## Proteome of human post-mortem middle temporal gyrus from donors with and without Alzheimer's disease (rows 1–202 of 3246)

Fresh-frozen middle temporal gyrus cortex was taken post mortem from donors with and without Alzheimer's disease. Donors carried either the common TREM2 allele or one of the risk variants R47H or R62H. TREM2 is a microglial receptor involved in responses to β-amyloid. Tissue sections were cleared of embedding medium, lysed in urea, and the bulk protein digested for label-free data-independent mass spectrometry.

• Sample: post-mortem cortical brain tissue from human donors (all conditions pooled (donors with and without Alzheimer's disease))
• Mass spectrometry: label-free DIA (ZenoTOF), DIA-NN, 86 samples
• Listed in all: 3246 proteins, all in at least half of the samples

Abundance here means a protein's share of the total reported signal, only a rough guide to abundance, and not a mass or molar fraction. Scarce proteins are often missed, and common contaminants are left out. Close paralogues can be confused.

gene name	accession	description	share (ppm)	found in
TUBA1C	Q9BQE3	Tubulin alpha-1C chain	34000	86/86
TUBB2A	Q13885	Tubulin beta-2A chain	31000	86/86
HBB	P68871	Hemoglobin subunit beta	30000	86/86
MBP	P02686	Myelin basic protein	26000	86/86
HBA1	P69905	Hemoglobin subunit alpha	24000	86/86
TUBB4A	P04350	Tubulin beta-4A chain	22000	86/86
ACTG1	P63261	Actin, cytoplasmic 2	19000	86/86
GAPDH	P04406	Glyceraldehyde-3-phosphate dehydrogenase	18000	86/86
H2BC12L	P57053	Histone H2B type F-S	15000	86/86
YWHAE	P62258	14-3-3 protein epsilon	14000	86/86
CKB	P12277	Creatine kinase B-type	13000	86/86
H4C1	P62805	Histone H4	12000	86/86
H2AZ1	P0C0S5	Histone H2A.Z	11000	86/86
H3-7	Q5TEC6	Histone H3-7	8500	86/86
GNAO1	P09471	Guanine nucleotide-binding protein G(o) subunit alpha	7500	86/86
GFAP	P14136	Glial fibrillary acidic protein	7300	86/86
YWHAG	P61981	14-3-3 protein gamma	7100	86/86
TUBA4A	P68366	Tubulin alpha-4A chain	7100	86/86
CNP	P09543	2',3'-cyclic-nucleotide 3'-phosphodiesterase	6700	86/86
GNB1	P62873	Guanine nucleotide-binding protein G(I)/G(S)/G(T) subunit beta-1	6500	86/86
ATP5F1A	P25705	ATP synthase F(1) complex subunit alpha, mitochondrial	6500	86/86
ALDOA	P04075	Fructose-bisphosphate aldolase A	6400	86/86
STXBP1	P61764	Syntaxin-binding protein 1	6300	86/86
ATP5F1B	P06576	ATP synthase F(1) complex subunit beta, mitochondrial	6200	86/86
DPYSL2	Q16555	Dihydropyrimidinase-related protein 2	5800	86/86
NEFL	P07196	Neurofilament light polypeptide	5700	86/86
UCHL1	P09936	Ubiquitin carboxyl-terminal hydrolase isozyme L1	5400	86/86
PKM	P14618	Pyruvate kinase PKM	5300	86/86
VIM	P08670	Vimentin	4600	86/86
SYN1	P17600	Synapsin-1	4500	86/86
TUBB4B	P68371	Tubulin beta-4B chain	4500	86/86
TUBB	P07437	Tubulin beta chain	4400	86/86
TUBB3	Q13509	Tubulin beta-3 chain	4300	86/86
CALM1	P0DP23	Calmodulin-1	4200	86/86
YWHAZ	P63104	14-3-3 protein zeta/delta	4100	86/86
MDH1	P40925	Malate dehydrogenase, cytoplasmic	4100	86/86
CFL1	P23528	Cofilin-1	4100	86/86
LDHB	P07195	L-lactate dehydrogenase B chain	4100	86/86
PPIA	P62937	Peptidyl-prolyl cis-trans isomerase A	4000	86/86
MDH2	P40926	Malate dehydrogenase, mitochondrial	4000	86/86
CAMK2A	Q9UQM7	Calcium/calmodulin-dependent protein kinase type II subunit alpha	3700	86/86
ENO1	P06733	Alpha-enolase	3400	86/86
HSP90AA1	P07900	Heat shock protein HSP 90-alpha	3400	86/86
EEF1A2	Q05639	Elongation factor 1-alpha 2	3300	86/86
H2AC20	Q16777	Histone H2A type 2-C	3200	86/86
TPPP	O94811	Tubulin polymerization-promoting protein	3200	86/86
NEFM	P07197	Neurofilament medium polypeptide	3200	86/86
GDI1	P31150	Rab GDP dissociation inhibitor alpha	3000	86/86
PLP1	P60201	Myelin proteolipid protein	2800	86/86
GLUD1	P00367	Glutamate dehydrogenase 1, mitochondrial	2800	86/86
ALDOC	P09972	Fructose-bisphosphate aldolase C	2700	86/86
CKMT1A	P12532	Creatine kinase U-type, mitochondrial	2600	86/86
HSPA8	P11142	Heat shock cognate 71 kDa protein	2500	86/86
SYN2	Q92777	Synapsin-2	2500	86/86
INA	Q16352	Alpha-internexin	2500	86/86
MAPK3	P27361	Mitogen-activated protein kinase 3	2400	86/86
DNM1	Q05193	Dynamin-1	2400	86/86
CRYAB	P02511	Alpha-crystallin B chain	2300	86/86
COX5B	P10606	Cytochrome c oxidase subunit 5B, mitochondrial	2200	86/86
GPI	P06744	Glucose-6-phosphate isomerase	2200	86/86
ATP1A3	P13637	Sodium/potassium-transporting ATPase subunit alpha-3	2200	86/86
ATP5PO	P48047	ATP synthase peripheral stalk subunit OSCP, mitochondrial	2200	86/86
VSNL1	P62760	Visinin-like protein 1	2200	86/86
PGAM1	P18669	Phosphoglycerate mutase 1	2100	86/86
PRDX1	Q06830	Peroxiredoxin-1	2100	86/86
H3-3A	P84243	Histone H3.3	2000	81/86
H1-4	P10412	Histone H1.4	2000	86/86
ATP1B1	P05026	Sodium/potassium-transporting ATPase subunit beta-1	2000	86/86
PRDX2	P32119	Peroxiredoxin-2	1900	86/86
S100B	P04271	Protein S100-B	1900	86/86
SPTAN1	Q13813	Spectrin alpha chain, non-erythrocytic 1	1900	86/86
TUBAL3	A6NHL2	Tubulin alpha chain-like 3	1900	86/86
MAPT	P10636	Microtubule-associated protein tau	1800	86/86
H2BC20P	Q6DN03	Putative histone H2B type 2-C	1800	86/86
LDHA	P00338	L-lactate dehydrogenase A chain	1800	86/86
NSF	P46459	Vesicle-fusing ATPase	1800	86/86
COX4I1	P13073	Cytochrome c oxidase subunit 4 isoform 1, mitochondrial	1700	86/86
ATP5F1C	P36542	ATP synthase F(1) complex subunit gamma, mitochondrial	1700	86/86
HNRNPA2B1	P22626	Heterogeneous nuclear ribonucleoproteins A2/B1	1700	86/86
ATP6V1E1	P36543	V-type proton ATPase subunit E 1	1700	86/86
GOT2	P00505	Aspartate aminotransferase, mitochondrial	1700	86/86
ATP6V1A	P38606	V-type proton ATPase catalytic subunit A	1700	86/86
H3C1	P68431	Histone H3.1	1600	86/86
HSPE1	P61604	10 kDa heat shock protein, mitochondrial	1600	86/86
MAP1B	P46821	Microtubule-associated protein 1B	1600	86/86
PRDX3	P30048	Thioredoxin-dependent peroxide reductase, mitochondrial	1600	86/86
CLTC	Q00610	Clathrin heavy chain 1	1600	86/86
HSP90AB1	P08238	Heat shock protein HSP 90-beta	1500	86/86
QDPR	P09417	Dihydropteridine reductase	1500	86/86
PRDX5	P30044	Peroxiredoxin-5, mitochondrial	1500	86/86
VCAN	P13611	Versican core protein	1500	86/86
PGK1	P00558	Phosphoglycerate kinase 1	1500	86/86
ATP6V1B2	P21281	V-type proton ATPase subunit B, brain isoform	1500	86/86
COX5A	P20674	Cytochrome c oxidase subunit 5A, mitochondrial	1500	86/86
EPRS1	P07814	Bifunctional glutamate/proline--tRNA ligase	1500	86/86
PEBP1	P30086	Phosphatidylethanolamine-binding protein 1	1500	86/86
HK1	P19367	Hexokinase-1	1400	86/86
ENO2	P09104	Gamma-enolase	1400	86/86
CAMK2B	Q13554	Calcium/calmodulin-dependent protein kinase type II subunit beta	1400	86/86
HSPD1	P10809	60 kDa heat shock protein, mitochondrial	1400	86/86
FH	P07954	Fumarate hydratase, mitochondrial	1400	86/86
COX7A2	P14406	Cytochrome c oxidase subunit 7A2, mitochondrial	1400	86/86
SPTBN1	Q01082	Spectrin beta chain, non-erythrocytic 1	1400	86/86
SH3GL2	Q99962	Endophilin-A1	1400	86/86
GNB2	P62879	Guanine nucleotide-binding protein G(I)/G(S)/G(T) subunit beta-2	1300	86/86
CD47	Q08722	Leukocyte surface antigen CD47	1300	86/86
ANXA6	P08133	Annexin A6	1300	86/86
ALDH4A1	P30038	Delta-1-pyrroline-5-carboxylate dehydrogenase, mitochondrial	1300	86/86
ACO2	Q99798	Aconitate hydratase, mitochondrial	1300	86/86
CNTN1	Q12860	Contactin-1	1200	86/86
MIF	P14174	Macrophage migration inhibitory factor	1200	86/86
SNCA	P37840	Alpha-synuclein	1200	86/86
ATP5MG	O75964	ATP synthase F(0) complex subunit g, mitochondrial	1200	86/86
CS	O75390	Citrate synthase, mitochondrial	1200	86/86
NAPB	Q9H115	Beta-soluble NSF attachment protein	1200	86/86
HSPB1	P04792	Heat shock protein beta-1	1200	86/86
SNAP25	P60880	Synaptosomal-associated protein 25	1200	86/86
SLC25A5	P05141	ADP/ATP translocase 2	1200	86/86
ATP5PD	O75947	ATP synthase peripheral stalk subunit d, mitochondrial	1100	86/86
BASP1	P80723	Brain acid soluble protein 1	1100	86/86
STX1B	P61266	Syntaxin-1B	1100	86/86
DYNC1H1	Q14204	Cytoplasmic dynein 1 heavy chain 1	1100	86/86
H2AX	P16104	Histone H2AX	1100	86/86
TKT	P29401	Transketolase	1100	86/86
COX6C	P09669	Cytochrome c oxidase subunit 6C	1100	86/86
CYCS	P99999	Cytochrome c	1100	86/86
YWHAB	P31946	14-3-3 protein beta/alpha	1100	86/86
EEF1A1	P68104	Elongation factor 1-alpha 1	1100	86/86
DPYSL3	Q14195	Dihydropyrimidinase-related protein 3	1100	86/86
ATP6V1G2	O95670	V-type proton ATPase subunit G 2	1100	86/86
ADD1	P35611	Alpha-adducin	1100	86/86
NCAM1	P13591	Neural cell adhesion molecule 1	1100	86/86
NDUFS1	P28331	NADH-ubiquinone oxidoreductase 75 kDa subunit, mitochondrial	1000	86/86
AP2M1	Q96CW1	AP-2 complex subunit mu	1000	86/86
EPB41L3	Q9Y2J2	Band 4.1-like protein 3	1000	86/86
OXCT1	P55809	Succinyl-CoA:3-ketoacid coenzyme A transferase 1, mitochondrial	1000	86/86
PEA15	Q15121	Astrocytic phosphoprotein PEA-15	1000	86/86
CRYM	Q14894	Ketimine reductase mu-crystallin	1000	86/86
SEPTIN7	Q16181	Septin-7	1000	86/86
TUFM	P49411	Elongation factor Tu, mitochondrial	1000	86/86
PHB1	P35232	Prohibitin 1	990	86/86
ATP5ME	P56385	ATP synthase F(0) complex subunit e, mitochondrial	980	86/86
NME1	P15531	Nucleoside diphosphate kinase A	970	86/86
PDHB	P11177	Pyruvate dehydrogenase E1 component subunit beta, mitochondrial	970	86/86
CA2	P00918	Carbonic anhydrase 2	970	86/86
APP	P05067	Amyloid-beta precursor protein	960	86/86
AP2S1	P53680	AP-2 complex subunit sigma	960	86/86
IDH2	P48735	Isocitrate dehydrogenase [NADP], mitochondrial	940	86/86
BIN1	O00499	Myc box-dependent-interacting protein 1	940	86/86
ATP1A1	P05023	Sodium/potassium-transporting ATPase subunit alpha-1	940	86/86
THY1	P04216	Thy-1 membrane glycoprotein	930	86/86
MAPK1	P28482	Mitogen-activated protein kinase 1	910	86/86
COPG2	Q9UBF2	Coatomer subunit gamma-2	900	73/86
AMPH	P49418	Amphiphysin	890	86/86
NDRG2	Q9UN36	Protein NDRG2	880	86/86
NDUFV2	P19404	NADH dehydrogenase [ubiquinone] flavoprotein 2, mitochondrial	880	86/86
TNR	Q92752	Tenascin-R	870	86/86
HSPA9	P38646	Stress-70 protein, mitochondrial	870	86/86
PYGB	P11216	Glycogen phosphorylase, brain form	870	86/86
FSCN1	Q16658	Fascin	870	86/86
SNCB	Q16143	Beta-synuclein	860	86/86
CTSD	P07339	Cathepsin D	850	86/86
PHB2	Q99623	Prohibitin-2	850	86/86
YWHAH	Q04917	14-3-3 protein eta	850	86/86
UBE2N	P61088	Ubiquitin-conjugating enzyme E2 N	850	86/86
ATP5F1D	P30049	ATP synthase F(1) complex subunit delta, mitochondrial	840	86/86
NDUFA5	Q16718	NADH dehydrogenase [ubiquinone] 1 alpha subcomplex subunit 5	840	86/86
MTARC2	Q969Z3	Mitochondrial amidoxime reducing component 2	830	83/86
HINT1	P49773	Adenosine 5'-monophosphoramidase HINT1	830	86/86
AK1	P00568	Adenylate kinase isoenzyme 1	820	86/86
SEPTIN3	Q9UH03	Neuronal-specific septin-3	810	86/86
PPP3CA	Q08209	Protein phosphatase 3 catalytic subunit alpha	800	86/86
UQCRC1	P31930	Cytochrome b-c1 complex subunit 1, mitochondrial	800	86/86
CRMP1	Q14194	Dihydropyrimidinase-related protein 1	790	86/86
NDUFA4	O00483	Cytochrome c oxidase subunit NDUFA4	790	86/86
ANK2	Q01484	Ankyrin-2	790	86/86
GOT1	P17174	Aspartate aminotransferase, cytoplasmic	790	86/86
CORO2B	Q9UQ03	Coronin-2B	790	86/86
DSTN	P60981	Destrin	790	86/86
SEPTIN11	Q9NVA2	Septin-11	780	86/86
HSPA1A	P0DMV8	Heat shock 70 kDa protein 1A	770	86/86
ALDH2	P05091	Aldehyde dehydrogenase, mitochondrial	770	86/86
PDHA1	P08559	Pyruvate dehydrogenase E1 component subunit alpha, somatic form, mitochondrial	750	86/86
CBR1	P16152	Carbonyl reductase [NADPH] 1	750	86/86
RAC1	P63000	Ras-related C3 botulinum toxin substrate 1	740	86/86
DLD	P09622	Dihydrolipoyl dehydrogenase, mitochondrial	720	86/86
LANCL1	O43813	Glutathione S-transferase LANCL1	720	86/86
NEFH	P12036	Neurofilament heavy polypeptide	720	86/86
HPCAL1	P37235	Hippocalcin-like protein 1	720	86/86
PRDX6	P30041	Peroxiredoxin-6	710	86/86
PPP2R1A	P30153	Serine/threonine-protein phosphatase 2A 65 kDa regulatory subunit A alpha isoform	710	86/86
CSRP1	P21291	Cysteine and glycine-rich protein 1	710	86/86
PACSIN1	Q9BY11	Protein kinase C and casein kinase substrate in neurons protein 1	710	86/86
TUBB6	Q9BUF5	Tubulin beta-6 chain	700	86/86
PLEC	Q15149	Plectin	700	86/86
PFKP	Q01813	ATP-dependent 6-phosphofructokinase, platelet type	700	86/86
UQCRC2	P22695	Cytochrome b-c1 complex subunit 2, mitochondrial	690	86/86
PHYHIPL	Q96FC7	Phytanoyl-CoA hydroxylase-interacting protein-like	690	86/86
PARK7	Q99497	Parkinson disease protein 7	690	86/86
ATP6V0D1	P61421	V-type proton ATPase subunit d 1	690	86/86
SYT1	P21579	Synaptotagmin-1	680	86/86
NPEPPS	P55786	Puromycin-sensitive aminopeptidase	680	86/86

Cytoskeletal proteins (tubulins, actin), glycolytic enzymes and 14-3-3 proteins lead the list. They sit alongside neuronal markers such as STXBP1, SYN1, CAMK2A and neurofilaments, the astrocytic GFAP, and myelin proteins MBP, CNP and PLP1. Hemoglobin chains rank near the top, which is consistent with residual blood in the tissue.